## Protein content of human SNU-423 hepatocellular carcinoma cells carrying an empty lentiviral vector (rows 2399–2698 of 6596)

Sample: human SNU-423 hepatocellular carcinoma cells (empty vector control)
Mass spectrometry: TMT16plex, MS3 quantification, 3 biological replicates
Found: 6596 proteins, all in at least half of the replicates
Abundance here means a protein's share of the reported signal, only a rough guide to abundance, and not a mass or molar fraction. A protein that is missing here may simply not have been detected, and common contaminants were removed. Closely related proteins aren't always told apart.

gene	accession	abundance (ppm)
ADAM10	O14672	84
SLC25A10	Q9UBX3	84
DDX52	Q9Y2R4	84
PPP6R2	O75170	84
CNTNAP1	P78357	84
SMARCD2	Q92925	84
SEC61B	P60468	84
PRORP	O15091	84
OS9	Q13438	84
TRIM58	Q8NG06	84
ITPA	Q9BY32	84
ECH1	Q13011	84
LRSAM1	Q6UWE0	83
LZTFL1	Q9NQ48	83
RNF214	Q8ND24	83
RPS28	P62857	83
PPP4R3A	Q6IN85	83
MPC2	O95563	83
BCAT2	O15382	83
MRTFB	Q9ULH7	83
ARPC5	O15511	83
WIZ	O95785	83
TRIP4	Q15650	83
SH3BGRL3	Q9H299	83
DDX54	Q8TDD1	83
DNAJB4	Q9UDY4	83
LARP4B	Q92615	83
RRM2	P31350	83
ACOT7	O00154	83
OXCT1	P55809	83
FABP5	Q01469	82
NDUFS3	O75489	82
P3H2	Q8IVL5	82
GSTK1	Q9Y2Q3	82
PGRMC1	O00264	82
FLAD1	Q8NFF5	82
TMED7	Q9Y3B3	82
FOXK1	P85037	82
NUP43	Q8NFH3	82
MAIP1	Q8WWC4	82
METAP2	P50579	82
TRMT2A	Q8IZ69	82
TST	Q16762	82
CNOT10	Q9H9A5	82
PPP2R5A	Q15172	82
CD59	P13987	81
CD2BP2	O95400	81
PNO1	Q9NRX1	81
BABAM2	Q9NXR7	81
UGGT2	Q9NYU1	81
ADI1	Q9BV57	81
CYB5B	O43169	81
PTPA	Q15257	81
PHC2	Q8IXK0	81
RABL6	Q3YEC7	81
RCN2	Q14257	81
POLD2	P49005	81
CLCC1	Q96S66	81
GLIPR2	Q9H4G4	81
ALDOC	P09972	81
IST1	P53990	81
KIF15	Q9NS87	81
DCAF7	P61962	81
STAG1	Q8WVM7	81
NCAPG2	Q86XI2	81
DNMBP	Q6XZF7	81
EIF2B2	P49770	81
JAG1	P78504	81
CBS	P35520	81
NCKIPSD	Q9NZQ3	81
TSPYL1	Q9H0U9	80
PDIA5	Q14554	80
POLR1E	Q9GZS1	80
AARS2	Q5JTZ9	80
PSMG2	Q969U7	80
PMM2	O15305	80
ENO2	P09104	80
MECP2	P51608	80
NDUFAF1	Q9Y375	80
GSDMD	P57764	80
KPNA6	O60684	80
ACSF3	Q4G176	80
EXOSC6	Q5RKV6	80
RALGAPB	Q86X10	80
FDXR	P22570	80
ARL6IP5	O75915	80
ADAM9	Q13443	80
ATG5	Q9H1Y0	80
UTP3	Q9NQZ2	80
OCIAD1	Q9NX40	79
CARS2	Q9HA77	79
CISD1	Q9NZ45	79
VPS13C	Q709C8	79
ATG3	Q9NT62	79
RBM6	P78332	79
UBE2T	Q9NPD8	79
TRAF2	Q12933	79
SUMO1	P63165	79
ANK3	Q12955	79
CADM1	Q9BY67	79
DMAP1	Q9NPF5	79
SCLY	Q96I15	79
RPRD2	Q5VT52	79
YTHDC1	Q96MU7	79
SAP18	O00422	79
ADAM17	P78536	78
PLAU	P00749	78
LTN1	O94822	78
HOMER3	Q9NSC5	78
TMX3	Q96JJ7	78
LMF2	Q9BU23	78
ERCC3	P19447	78
MRPS23	Q9Y3D9	78
SRSF10	O75494	78
CYGB	Q8WWM9	78
PLCB3	Q01970	78
POFUT2	Q9Y2G5	78
STX7	O15400	78
BAX	Q07812	78
MRPL9	Q9BYD2	78
SEC61A1	P61619	78
ATP1B3	P54709	78
STK38	Q15208	78
CSTB	P04080	77
DLGAP5	Q15398	77
RFC3	P40938	77
USP8	P40818	77
SMARCAL1	Q9NZC9	77
HINT2	Q9BX68	77
GHITM	Q9H3K2	77
FBLIM1	Q8WUP2	77
NEK6	Q9HC98	77
RBBP6	Q7Z6E9	77
UBLCP1	Q8WVY7	77
ZC3H7A	Q8IWR0	77
NSMCE2	Q96MF7	77
STX3	Q13277	77
SSR4	P51571	77
RASA1	P20936	77
ATP5ME	P56385	76
TIMM50	Q3ZCQ8	76
PLCB4	Q15147	76
LAD1	O00515	76
NDUFAB1	O14561	76
RHOT2	Q8IXI1	76
PDCL3	Q9H2J4	76
EED	O75530	76
NENF	Q9UMX5	76
PHAX	Q9H814	76
CDC123	O75794	76
GTF3C5	Q9Y5Q8	76
AGRN	O00468	76
ARID1B	Q8NFD5	76
SKA3	Q8IX90	76
WRNIP1	Q96S55	76
MAP2K3	P46734	76
DOCK10	Q96BY6	76
ANKS1A	Q92625	76
TWF2	Q6IBS0	76
CSTF2	P33240	76
DCPS	Q96C86	76
RB1	P06400	75
PWP1	Q13610	75
ARF6	P62330	75
PCCB	P05166	75
STXBP1	P61764	75
SCYL2	Q6P3W7	75
CAPZA2	P47755	75
CUL4A	Q13619	75
TRIM56	Q9BRZ2	75
NDUFA7	O95182	75
TBC1D13	Q9NVG8	75
MRPS28	Q9Y2Q9	75
UQCRB	P14927	75
PPP1R8	Q12972	75
KDM2A	Q9Y2K7	75
ZNFX1	Q9P2E3	75
DYNC1LI2	O43237	75
PAK1	Q13153	75
INSR	P06213	75
VCPIP1	Q96JH7	75
DNAJC10	Q8IXB1	75
TPMT	P51580	75
ANKRD28	O15084	75
HGH1	Q9BTY7	75
NT5DC2	Q9H857	75
LCLAT1	Q6UWP7	75
DCXR	Q7Z4W1	74
SLC4A7	Q9Y6M7	74
CNOT2	Q9NZN8	74
PSMB3	P49720	74
WIPF2	Q8TF74	74
RASAL2	Q9UJF2	74
TRIP6	Q15654	74
RNASEH2A	O75792	74
PRIM2	P49643	74
DAB2	P98082	74
ELOVL1	Q9BW60	74
PHKG2	P15735	74
ZC3H4	Q9UPT8	74
PLPBP	O94903	74
TESC	Q96BS2	74
MAOB	P27338	74
HS1BP3	Q53T59	74
PAPOLA	P51003	74
CDC40	O60508	74
TOMM22	Q9NS69	74
NDUFA4	O00483	74
ECI1	P42126	74
SF3B5	Q9BWJ5	74
SMG8	Q8ND04	74
RUFY1	Q96T51	74
PPIL2	Q13356	74
HOOK3	Q86VS8	74
SERPINB9	P50453	74
MAGED1	Q9Y5V3	74
MAP2	P11137	74
ZNF326	Q5BKZ1	74
DUSP12	Q9UNI6	73
SYNJ2BP	P57105	73
MRPS6	P82932	73
PM20D2	Q8IYS1	73
ROCK1	Q13464	73
SUZ12	Q15022	73
LPXN	O60711	73
POLA2	Q14181	73
NSUN5	Q96P11	73
LARS2	Q15031	73
ARHGEF28	Q8N1W1	73
CDK17	Q00537	73
SRSF4	Q08170	73
DERA	Q9Y315	73
NCK2	O43639	73
ACTR10	Q9NZ32	73
RAB6A	P20340	73
SDAD1	Q9NVU7	73
ERAL1	O75616	73
NOSIP	Q9Y314	73
KNOP1	Q1ED39	73
PIGG	Q5H8A4	73
TMF1	P82094	72
ANKRD13A	Q8IZ07	72
XPC	Q01831	72
DDX49	Q9Y6V7	72
LMAN2L	Q9H0V9	72
YAP1	P46937	72
EXOC1	Q9NV70	72
MAP3K7	O43318	72
DAG1	Q14118	72
TM9SF3	Q9HD45	72
RTF2	Q9BY42	72
HDAC6	Q9UBN7	72
DECR2	Q9NUI1	72
MTX1	Q13505	72
RANBP6	O60518	72
SNRPE	P62304	72
WDR75	Q8IWA0	72
WDR5	P61964	72
BPTF	Q12830	72
PPIL1	Q9Y3C6	72
MRPS15	P82914	72
ADD3	Q9UEY8	72
TAB1	Q15750	72
LARP4	Q71RC2	72
TSFM	P43897	71
ARFGAP3	Q9NP61	71
RAB5C	P51148	71
EMG1	Q92979	71
ARF4	P18085	71
TMTC3	Q6ZXV5	71
EPS15	P42566	71
PQBP1	O60828	71
INCENP	Q9NQS7	71
CDC23	Q9UJX2	71
C17orf75	Q9HAS0	71
GBP1	P32455	71
SORT1	Q99523	71
RNASEH2C	Q8TDP1	71
HUS1	O60921	71
GGPS1	O95749	71
COPZ1	P61923	71
NDUFV2	P19404	71
LSM12	Q3MHD2	71
POLR2G	P62487	71
TRIM47	Q96LD4	71
CCDC124	Q96CT7	71
TAF9	Q16594	71
NDC1	Q9BTX1	71
PITPNA	Q00169	70
PTPRK	Q15262	70
MLPH	Q9BV36	70
PAAF1	Q9BRP4	70
LSG1	Q9H089	70
NDUFV1	P49821	70
HSPA14	Q0VDF9	70
PDHX	O00330	70
NHSL3	Q9P206	70
FAM91A1	Q658Y4	70
POLR2I	P36954	70
LSM4	Q9Y4Z0	70